MINDY1 (Ubiquitin carboxyl-terminal hydrolase), Sus scrofa

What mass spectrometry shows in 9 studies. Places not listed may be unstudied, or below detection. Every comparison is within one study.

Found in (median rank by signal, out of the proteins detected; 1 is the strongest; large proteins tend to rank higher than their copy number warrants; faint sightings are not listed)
* pituitary gland: no. 1500 of 6400 (1 study)
* fermented sausage (Sus scrofa with Lactococcus lactis): no. 1100 of 1900 (1 study)
* pancreas: no. 2000 of 6500 (2 studies, 1800 to 2200)
* right ventricle: no. 2000 of 5000 (1 study)
* left atrium: no. 2200 of 5200 (1 study)
* lung: no. 2200 of 4600 (1 study)
* left ventricle: no. 2300 of 5000 (1 study)
* right atrium: no. 2600 of 5200 (1 study)
* lung: no. 3100 of 6100 (1 study)
* caudate nucleus: no. 3000 of 5100 (1 study)
* pancreatic ductal organoids: no. 3900 of 8300 (1 study)
* cerebral cortex: no. 3100 of 4600 (1 study)